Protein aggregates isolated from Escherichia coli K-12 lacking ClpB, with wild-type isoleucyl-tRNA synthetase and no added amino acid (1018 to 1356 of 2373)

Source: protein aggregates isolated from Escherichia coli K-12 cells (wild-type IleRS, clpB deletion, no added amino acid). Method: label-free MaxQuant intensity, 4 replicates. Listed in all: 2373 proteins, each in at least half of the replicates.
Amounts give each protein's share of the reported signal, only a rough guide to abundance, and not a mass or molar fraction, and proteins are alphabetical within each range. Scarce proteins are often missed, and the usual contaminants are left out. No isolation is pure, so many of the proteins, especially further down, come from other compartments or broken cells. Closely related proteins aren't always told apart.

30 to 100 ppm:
gene	protein name
aas	Bifunctional protein Aas
abpB	Anti-bacteriophage protein B
acpH	Acyl carrier protein phosphodiesterase
acpT	4'-phosphopantetheinyl transferase AcpT
adhP	Alcohol dehydrogenase, propanol-preferring
agp	Glucose-1-phosphatase
aidB	Putative acyl-CoA dehydrogenase AidB
alaC	Glutamate-pyruvate aminotransferase AlaC
aldB	Aldehyde dehydrogenase B
allR	HTH-type transcriptional repressor AllR
amiB	N-acetylmuramoyl-L-alanine amidase AmiB
ampG	Anhydromuropeptide permease
anmK	Anhydro-N-acetylmuramic acid kinase
apt	Adenine phosphoribosyltransferase
argC	N-acetyl-gamma-glutamyl-phosphate reductase
argE	Acetylornithine deacetylase
aroA	3-phosphoshikimate 1-carboxyvinyltransferase
aroE	Shikimate dehydrogenase (NADP(+))
aroH	Phospho-2-dehydro-3-deoxyheptonate aldolase, Trp-sensitive
artM	Arginine ABC transporter permease protein ArtM
aspA	Aspartate ammonia-lyase
bamE	Outer membrane protein assembly factor BamE
bglA	6-phospho-beta-glucosidase BglA
bglX	Periplasmic beta-glucosidase
bioC	Malonyl-[acyl-carrier protein] O-methyltransferase
blc	Outer membrane lipoprotein Blc
bluF	Blue light- and temperature-regulated antirepressor BluF
bolA	DNA-binding transcriptional regulator BolA
cbl	HTH-type transcriptional regulator cbl
chrR	Quinone reductase
cmk	Cytidylate kinase
coaBC	Coenzyme A biosynthesis bifunctional protein CoaBC
cobT	Nicotinate-nucleotide--dimethylbenzimidazole phosphoribosyltransferase
cpdA	3',5'-cyclic adenosine monophosphate phosphodiesterase CpdA
csiE	Stationary phase-inducible protein CsiE
cspE	Cold shock-like protein CspE
cueO	Multicopper oxidase CueO
cusA	Cation efflux system protein CusA
cysH	Phosphoadenosine 5'-phosphosulfate reductase
cysW	Sulfate transport system permease protein CysW
cysZ	Sulfate transporter CysZ
darP	Dual-action ribosomal maturation protein DarP
dauA	C4-dicarboxylic acid transporter DauA
dctR	HTH-type transcriptional regulator DctR
dcuR	Transcriptional regulatory protein DcuR
ddlA	D-alanine--D-alanine ligase A
dedD	Cell division protein DedD
deoD	Purine nucleoside phosphorylase DeoD-type
deoR	Deoxyribose operon repressor
dgcN	Diguanylate cyclase DgcN
dhaM	PEP-dependent dihydroxyacetone kinase, phosphoryl donor subunit DhaM
digH	Glycosyl hydrolase DigH
dinG	ATP-dependent DNA helicase DinG
djlA	Co-chaperone protein DjlA
dksA	RNA polymerase-binding transcription factor DksA
dnaN	Beta sliding clamp
dosP	Oxygen sensor protein DosP
dsbC	Thiol:disulfide interchange protein DsbC
dusA	tRNA-dihydrouridine(20/20a) synthase
dusB	tRNA-dihydrouridine synthase B
dxr	1-deoxy-D-xylulose 5-phosphate reductoisomerase
edd	Phosphogluconate dehydratase
entE	Enterobactin synthase component E
entS	Enterobactin exporter EntS
envC	Murein hydrolase activator EnvC
epd	D-erythrose-4-phosphate dehydrogenase
epmB	L-lysine 2,3-aminomutase
eptB	Kdo(2)-lipid A phosphoethanolamine 7''-transferase
era	GTPase Era
erpA	Iron-sulfur cluster insertion protein ErpA
eutC	Ethanolamine ammonia-lyase small subunit
evgA	DNA-binding transcriptional activator EvgA
exuR	Exu regulon transcriptional regulator
fabF	3-oxoacyl-[acyl-carrier-protein] synthase 2
fabR	HTH-type transcriptional repressor FabR
fadB	Fatty acid oxidation complex subunit alpha
fadE	Acyl-coenzyme A dehydrogenase
fadL	Long-chain fatty acid transport protein
fecE	Fe(3+) dicitrate transport ATP-binding protein FecE
feoA	Fe(2+) transport protein A
fhuC	Iron(3+)-hydroxamate import ATP-binding protein FhuC
folD	Bifunctional protein FolD
folP	Dihydropteroate synthase
frdA	Fumarate reductase flavoprotein subunit
fre	NAD(P)H-flavin reductase
frmA	S-(hydroxymethyl)glutathione dehydrogenase
frsA	Esterase FrsA
ftnA	Bacterial non-heme ferritin
fur	Ferric uptake regulation protein
gadW	HTH-type transcriptional regulator GadW
galM	Aldose 1-epimerase
gatD	Galactitol 1-phosphate 5-dehydrogenase
gcvP	Glycine dehydrogenase (decarboxylating)
ghrB	Glyoxylate/hydroxypyruvate reductase B
glcB	Malate synthase G
glgC	Glucose-1-phosphate adenylyltransferase
glgX	Glycogen debranching enzyme
glsA2	Glutaminase 2
gnsA	Protein GnsA
gor	Glutathione reductase
gppA	Guanosine-5'-triphosphate,3'-diphosphate pyrophosphatase
gpsA	Glycerol-3-phosphate dehydrogenase [NAD(P)+]
gpt	Xanthine-guanine phosphoribosyltransferase
grxD	Glutaredoxin 4
gsiD	Glutathione transport system permease protein GsiD
hdeA	Acid stress chaperone HdeA
hdfR	HTH-type transcriptional regulator HdfR
hemB	Delta-aminolevulinic acid dehydratase
hemD	Uroporphyrinogen-III synthase
hemG	Protoporphyrinogen IX dehydrogenase [quinone]
hemH	Ferrochelatase
hflD	High frequency lysogenization protein HflD
hfq	RNA-binding protein Hfq
hha	Hemolysin expression-modulating protein Hha
hisA	1-(5-phosphoribosyl)-5-[(5-phosphoribosylamino)methylideneamino] imidazole-4-carboxamide isomerase
hslO	33 kDa chaperonin
hupB	DNA-binding protein HU-beta
ilvD	Dihydroxy-acid dehydratase
ilvE	Branched-chain-amino-acid aminotransferase
ispG	4-hydroxy-3-methylbut-2-en-1-yl diphosphate synthase (flavodoxin)
kbl	2-amino-3-ketobutyrate coenzyme A ligase
kdgR	HTH-type transcriptional regulator KdgR
kdsB	3-deoxy-manno-octulosonate cytidylyltransferase
kdsD	Arabinose 5-phosphate isomerase KdsD
kduD	2-dehydro-3-deoxy-D-gluconate 5-dehydrogenase
kefC	Glutathione-regulated potassium-efflux system protein KefC
lamB	Maltoporin
lasT	Uncharacterized tRNA/rRNA methyltransferase LasT
lexA	LexA repressor
ligA	DNA ligase
livF	High-affinity branched-chain amino acid transport ATP-binding protein LivF
livK	Leucine-specific-binding protein
loiP	Metalloprotease LoiP
lolA	Outer-membrane lipoprotein carrier protein
lptA	Lipopolysaccharide export system protein LptA
lptM	LPS-assembly lipoprotein LptM
lpxM	Lipid A biosynthesis myristoyltransferase
lrhA	Probable HTH-type transcriptional regulator LrhA
lysR	Transcriptional activator protein LysR
macA	Macrolide export protein MacA
malM	Maltose operon periplasmic protein
malQ	4-alpha-glucanotransferase
manY	PTS system mannose-specific EIIC component
matP	Macrodomain Ter protein
mdoB	Phosphoglycerol transferase I
metB	Cystathionine gamma-synthase
metC	Cystathionine beta-lyase MetC
metJ	Met repressor
metR	HTH-type transcriptional regulator MetR
mhpC	2-hydroxy-6-oxononadienedioate/2-hydroxy-6-oxononatrienedioate hydrolase
mhpR	DNA-binding transcriptional activator MhpR
miaB	tRNA-2-methylthio-N(6)-dimethylallyladenosine synthase
mlaD	Intermembrane phospholipid transport system binding protein MlaD
mnmG	tRNA uridine 5-carboxymethylaminomethyl modification enzyme MnmG
moaC	Cyclic pyranopterin monophosphate synthase
moaE	Molybdopterin synthase catalytic subunit
modA	Molybdate-binding protein ModA
modC	Molybdenum import ATP-binding protein ModC
mrdA	Peptidoglycan D,D-transpeptidase MrdA
mscL	Large-conductance mechanosensitive channel
msrB	Peptide methionine sulfoxide reductase MsrB
mukE	Chromosome partition protein MukE
murB	UDP-N-acetylenolpyruvoylglucosamine reductase
murG	UDP-N-acetylglucosamine--N-acetylmuramyl-(pentapeptide) pyrophosphoryl-undecaprenol N-acetylglucosamine transferase
nadE	NH(3)-dependent NAD(+) synthetase
nadR	Trifunctional NAD biosynthesis/regulator protein NadR
nagC	DNA-binding transcriptional dual regulator NagC
narP	Nitrate/nitrite response regulator protein NarP
narQ	Nitrate/nitrite sensor protein NarQ
nupG	Nucleoside permease NupG
osmC	Peroxiredoxin OsmC
panC	Pantothenate synthetase
parC	DNA topoisomerase 4 subunit A
pckA	Phosphoenolpyruvate carboxykinase (ATP)
pdeB	Probable cyclic di-GMP phosphodiesterase PdeB
pdxA	4-hydroxythreonine-4-phosphate dehydrogenase
pdxB	Erythronate-4-phosphate dehydrogenase
pepP	Xaa-Pro aminopeptidase
pepT	Peptidase T
perM	Putative permease PerM
pfkB	ATP-dependent 6-phosphofructokinase isozyme 2
pgl	6-phosphogluconolactonase
phoR	Phosphate regulon sensor protein PhoR
plsC	1-acyl-sn-glycerol-3-phosphate acyltransferase
potC	Spermidine/putrescine transport system permease protein PotC
ppiA	Peptidyl-prolyl cis-trans isomerase A
ppiC	Peptidyl-prolyl cis-trans isomerase C
prfC	Peptide chain release factor RF3
proA	Gamma-glutamyl phosphate reductase
proC	Pyrroline-5-carboxylate reductase
proW	Glycine betaine/proline betaine transport system permease protein ProW
proXp-y	Multifunctional Ser/Thr-tRNA deacylase ProXp-y
proY	Proline-specific permease ProY
pssA	CDP-diacylglycerol--serine O-phosphatidyltransferase PssA
pstA	Phosphate transport system permease protein PstA
ptsH	Phosphocarrier protein HPr
purF	Amidophosphoribosyltransferase
purK	N5-carboxyaminoimidazole ribonucleotide synthase
puuP	Putrescine importer PuuP
qseC	Sensor protein QseC
queC	7-cyano-7-deazaguanine synthase
rapZ	RNase adapter protein RapZ
rcsF	Outer membrane lipoprotein RcsF
rdgB	dITP/XTP pyrophosphatase
rdgC	Recombination-associated protein RdgC
ribD	Riboflavin biosynthesis protein RibD
rimM	Ribosome maturation factor RimM
rimO	Ribosomal protein uS12 methylthiotransferase RimO
rlmA	23S rRNA (guanine(745)-N(1))-methyltransferase
rlmL	Ribosomal RNA large subunit methyltransferase K/L
rlmM	Ribosomal RNA large subunit methyltransferase M
rluD	Ribosomal large subunit pseudouridine synthase D
rnc	Ribonuclease 3
rnpA	Ribonuclease P protein component
rob	Right origin-binding protein
rpiR	HTH-type transcriptional regulator RpiR
rpoS	RNA polymerase sigma factor RpoS
rsmH	Ribosomal RNA small subunit methyltransferase H
sapB	Putrescine export system permease protein SapB
sapD	Putrescine export system ATP-binding protein SapD
sdaC	Serine transporter SdaC
secB	Protein-export protein SecB
serB	Phosphoserine phosphatase
slmA	Nucleoid occlusion factor SlmA
slt	Soluble lytic murein transglycosylase
slyA	Transcriptional regulator SlyA
slyD	FKBP-type peptidyl-prolyl cis-trans isomerase SlyD
sodC	Superoxide dismutase [Cu-Zn]
solA	N-methyl-L-tryptophan oxidase
speB	Agmatinase
speC	Constitutive ornithine decarboxylase
speD	S-adenosylmethionine decarboxylase proenzyme
speE	Polyamine aminopropyltransferase
spy	Periplasmic chaperone Spy
ssb	Single-stranded DNA-binding protein
sufB	Iron-sulfur cluster assembly protein SufB
sufD	Iron-sulfur cluster assembly protein SufD
tatA	Sec-independent protein translocase protein TatA
tcdA	tRNA threonylcarbamoyladenosine dehydratase
tesB	Acyl-CoA thioesterase 2
thiI	tRNA sulfurtransferase
tldD	Metalloprotease TldD
tolA	Tol-Pal system protein TolA
tolR	Tol-Pal system protein TolR
tonB	Protein TonB
treA	Periplasmic trehalase
treC	Trehalose-6-phosphate hydrolase
treF	Cytoplasmic trehalase
trhP	tRNA hydroxylation protein P
tsuA	Thiosulfate transporter TsuA
tsx	Nucleoside-specific channel-forming protein Tsx
ubiX	Flavin prenyltransferase UbiX
udp	Uridine phosphorylase
ugpB	sn-glycerol-3-phosphate-binding periplasmic protein UgpB
uhpB	Signal transduction histidine-protein kinase/phosphatase UhpB
uspE	Universal stress protein E
uspF	Universal stress protein F
uvrA	UvrABC system protein A
uvrD	DNA helicase II
waaJ	Lipopolysaccharide 1,2-glucosyltransferase
waaL	O-antigen ligase
waaQ	Lipopolysaccharide heptosyltransferase 3
wecA	Undecaprenyl-phosphate alpha-N-acetylglucosaminyl 1-phosphate transferase
wecB	UDP-N-acetylglucosamine 2-epimerase
wzzE	ECA polysaccharide chain length modulation protein
xerD	Tyrosine recombinase XerD
xthA	Exodeoxyribonuclease III
xylR	Xylose operon regulatory protein
yaeQ	Uncharacterized protein YaeQ
yafC	Uncharacterized HTH-type transcriptional regulator YafC
yaiW	Uncharacterized protein YaiW
ybaK	Cys-tRNA(Pro)/Cys-tRNA(Cys) deacylase YbaK
ybaT	Inner membrane transport protein YbaT
ybbO	Uncharacterized oxidoreductase YbbO
ybcJ	Putative RNA-binding protein YbcJ
ybeL	Uncharacterized protein YbeL
ybgS	Uncharacterized protein YbgS
ybhG	UPF0194 membrane protein YbhG
ybiU	Uncharacterized protein YbiU
ybjX	Uncharacterized protein YbjX
ycaR	UPF0434 protein YcaR
ycbJ	Uncharacterized protein YcbJ
yccU	Uncharacterized protein YccU
ycdX	Probable phosphatase YcdX
yceH	UPF0502 protein YceH
ycfP	UPF0227 protein YcfP
ychA	UPF0162 protein YchA
yciI	Protein YciI
yciT	Uncharacterized HTH-type transcriptional regulator YciT
ydbK	Probable pyruvate-flavodoxin oxidoreductase
ydgJ	Uncharacterized oxidoreductase YdgJ
ydhS	Uncharacterized protein YdhS
yeaD	Putative glucose-6-phosphate 1-epimerase
yeaH	UPF0229 protein YeaH
yebF	Protein YebF
yecE	UPF0759 protein YecE
yedD	Uncharacterized lipoprotein YedD
yeeN	Probable transcriptional regulatory protein YeeN
yehY	Glycine betaine uptake system permease protein YehY
yehZ	Glycine betaine-binding protein YehZ
yejL	UPF0352 protein YejL
yfcF	Glutathione S-transferase YfcF
yffS	Uncharacterized protein YffS
ygaM	Uncharacterized protein YgaM
yggL	Uncharacterized protein YggL
yggT	Uncharacterized protein YggT
yghA	Uncharacterized oxidoreductase YghA
ygiB	UPF0441 protein YgiB
ygjR	Uncharacterized oxidoreductase YgjR
yhbO	Protein/nucleic acid deglycase 2
yhbS	Uncharacterized N-acetyltransferase YhbS
yhfK	Uncharacterized protein YhfK
yhhA	Uncharacterized protein YhhA
yibF	Uncharacterized GST-like protein YibF
yibQ	Uncharacterized protein YibQ
yibT	Uncharacterized protein YibT
yicN	Uncharacterized protein YicN
yidA	Sugar phosphatase YidA
yiiQ	Uncharacterized protein YiiQ
yjbJ	UPF0337 protein YjbJ
yjbQ	UPF0047 protein YjbQ
yjbR	Uncharacterized protein YjbR
yjdC	HTH-type transcriptional regulator YjdC
yjeI	Uncharacterized protein YjeI
yjiA	Zinc chaperone YjiA
yjjG	Pyrimidine 5'-nucleotidase YjjG
yjjX	Inosine/xanthosine triphosphatase
ylaC	Inner membrane protein YlaC
ynaI	Low conductance mechanosensitive channel YnaI
yneJ	Uncharacterized HTH-type transcriptional regulator YneJ
ynfL	Uncharacterized HTH-type transcriptional regulator YnfL
yniA	Probable ketoamine kinase YniA
ynjD	Uncharacterized ABC transporter ATP-binding protein YnjD
yoaB	RutC family protein YoaB
yobD	UPF0266 membrane protein YobD
ypfJ	Uncharacterized protein YpfJ
yqaB	Fructose-1-phosphate phosphatase YqaB
yqhD	NADPH-dependent aldehyde reductase YqhD
zapC	Cell division protein ZapC